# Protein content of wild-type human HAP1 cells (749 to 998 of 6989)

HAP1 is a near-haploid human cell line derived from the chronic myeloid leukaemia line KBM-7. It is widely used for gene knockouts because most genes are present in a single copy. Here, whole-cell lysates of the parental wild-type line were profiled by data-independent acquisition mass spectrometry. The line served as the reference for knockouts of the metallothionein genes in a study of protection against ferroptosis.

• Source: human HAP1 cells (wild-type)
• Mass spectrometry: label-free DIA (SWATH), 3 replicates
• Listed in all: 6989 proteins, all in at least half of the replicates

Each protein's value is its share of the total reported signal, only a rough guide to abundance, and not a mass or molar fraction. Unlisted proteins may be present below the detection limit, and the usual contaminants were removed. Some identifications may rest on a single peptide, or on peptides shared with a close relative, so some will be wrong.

RPL19: 0.025%; USP5: 0.025%; LARP1: 0.025%; SEPTIN7: 0.025%; TUBB2A: 0.025%; CTBP2: 0.025%; NDUFB11: 0.025%; GSPT2: 0.025%; HP1BP3: 0.025%; POLR2B: 0.025%; HDAC2: 0.025%; ACTR1A: 0.025%; AIMP2: 0.025%; DAZAP1: 0.025%; FUBP3: 0.025%; CGN: 0.025%; ACTR3: 0.025%; DHFR: 0.025%; GNPDA1: 0.025%; USP7: 0.025%; KIF5B: 0.025%; POLDIP3: 0.025%; CYCS: 0.025%.
GNL3: 0.025%; DDX55: 0.024%; PAK2: 0.024%; RRM2: 0.024%; MYBBP1A: 0.024%; PTBP2: 0.024%; LYPLA1: 0.024%; AP1G1: 0.024%; SDHB: 0.024%; LMAN2L: 0.024%; UHRF1: 0.024%; NSDHL: 0.024%; HSPA4L: 0.024%; CHORDC1: 0.024%; PRPF6: 0.024%; RPA1: 0.024%; ABCF1: 0.024%; LRRC40: 0.024%; ATXN10: 0.024%; XRN2: 0.024%; ACO2: 0.023%; FKBP3: 0.023%; DHCR24: 0.023%.
PAFAH1B3: 0.023%; ENO2: 0.023%; VPS29: 0.023%; RAB6A: 0.023%; GET3: 0.023%; TSN: 0.023%; KPNA3: 0.023%; TBCB: 0.023%; SF3A1: 0.023%; DCUN1D5: 0.023%; VPS4B: 0.023%; LGALS3BP: 0.023%; MTA2: 0.023%; MTCH2: 0.023%; PEG10: 0.023%; QARS1: 0.023%; SFXN1: 0.023%; DHX30: 0.023%; SCD: 0.023%; APMAP: 0.022%; MYDGF: 0.022%; SERPINB6: 0.022%; LMAN1: 0.022%.
DDX46: 0.022%; DUSP9: 0.022%; HSP90AB2P: 0.022%; NUDCD3: 0.022%; KIF11: 0.022%; CTNNA1: 0.022%; YBX1: 0.022%; UBQLN2: 0.022%; HAT1: 0.022%; NOP2: 0.022%; DDX18: 0.022%; NCAPD2: 0.022%; RPS28: 0.022%; PSMD7: 0.022%; ANXA7: 0.022%; APPL1: 0.022%; LSM2: 0.022%; SUB1: 0.022%; AP1B1: 0.022%; PDLIM1: 0.022%; ILK: 0.022%; HARS1: 0.022%; CCAR2: 0.021%.
RAB8A: 0.021%; SEC31A: 0.021%; RAB2A: 0.021%; ZMPSTE24: 0.021%; PABPC3: 0.021%; SMC3: 0.021%; CYP51A1: 0.021%; MAD2L1: 0.021%; PFN2: 0.021%; PNP: 0.021%; GNAI2: 0.021%; REEP5: 0.021%; UMPS: 0.021%; PSIP1: 0.021%; CKAP5: 0.021%; CSNK2B: 0.021%; OXSR1: 0.021%; DCTN2: 0.021%; SEC23B: 0.021%; RPL7L1: 0.021%; RALA: 0.021%; TXNDC12: 0.021%; AP2M1: 0.021%.
SLC25A4: 0.021%; SGTA: 0.021%; TOMM20: 0.021%; LONP1: 0.021%; ACTR2: 0.021%; SEC11A: 0.021%; AASDHPPT: 0.021%; PPP6C: 0.021%; RPA3: 0.021%; CUTA: 0.021%; NAXE: 0.021%; TTLL12: 0.021%; RPA2: 0.021%; GPS1: 0.021%; BLVRA: 0.021%; PGM2: 0.021%; DNAJA2: 0.021%; MTREX: 0.021%; ENAH: 0.021%; UBE2L3: 0.02%; SUCLG1: 0.02%; GRSF1: 0.02%; CAPNS1: 0.02%.
UQCRFS1: 0.02%; WARS1: 0.02%; RANBP3: 0.02%; PANX2: 0.02%; GSS: 0.02%; ME2: 0.02%; CHD4: 0.02%; TLN1: 0.02%; CRMP1: 0.02%; VPS26A: 0.02%; RBM25: 0.02%; GFPT1: 0.02%; CARS1: 0.02%; HYOU1: 0.02%; NSUN2: 0.02%; SMAD5: 0.02%; CDK4: 0.02%; SUGT1: 0.02%; ITPA: 0.02%; ADISSP: 0.02%; PAIP1: 0.02%; IPO4: 0.02%; KPNA6: 0.02%.
NUP210: 0.02%; SKIC8: 0.02%; NUP93: 0.02%; IQGAP1: 0.02%; TMPRSS15: 0.02%; PRPF40A: 0.02%; CIAPIN1: 0.02%; TMED9: 0.02%; COPS6: 0.02%; CPNE2: 0.019%; RPL31: 0.019%; PPIL1: 0.019%; SRRM1: 0.019%; TMED10: 0.019%; SH3GL1: 0.019%; HNRNPUL2: 0.019%; SPCS3: 0.019%; PPME1: 0.019%; ATP1B3: 0.019%; TUBG1: 0.019%; PNN: 0.019%; BTF3L4: 0.019%; SHPK: 0.019%.
OGT: 0.019%; CBR1: 0.019%; SDHA: 0.019%; CORO1C: 0.019%; EFCAB5: 0.019%; BCCIP: 0.019%; UBR5: 0.019%; ATP5ME: 0.019%; EIF2A: 0.019%; CHCHD2: 0.019%; KIF2C: 0.019%; NMT1: 0.019%; INO80: 0.019%; SNRPC: 0.019%; PHF6: 0.019%; ARL6IP5: 0.019%; HADH: 0.019%; EIF2B1: 0.019%; NNT: 0.019%; GCN1: 0.019%; TRMT10C: 0.019%; PES1: 0.019%; MTA1: 0.019%.
FLNB: 0.019%; DYNC1I2: 0.019%; SYAP1: 0.019%; TCERG1: 0.019%; ATPAF1: 0.019%; BAZ1B: 0.019%; NUMA1: 0.019%; GABARAPL2: 0.019%; SMC1A: 0.019%; ADSL: 0.019%; TOMM40: 0.019%; SMU1: 0.019%; CFAP20: 0.019%; CMBL: 0.018%; KIF1A: 0.018%; ACTN1: 0.018%; TUT4: 0.018%; NDUFA4: 0.018%; POR: 0.018%; UBE3A: 0.018%; MSH6: 0.018%; WNK1: 0.018%; PTRHD1: 0.018%.
TM9SF2: 0.018%; RFC4: 0.018%; ME1: 0.018%; TIMELESS: 0.018%; RAB18: 0.018%; SMARCC1: 0.018%; AP2B1: 0.018%; YKT6: 0.018%; FHL1: 0.018%; FKBP10: 0.018%; SRI: 0.018%; PAFAH1B1: 0.018%; EMD: 0.018%; PFKM: 0.018%; G3BP2: 0.018%; SPCS1: 0.018%; PKP4: 0.018%; RPL21: 0.018%; COLGALT1: 0.018%; TCP11L1: 0.018%.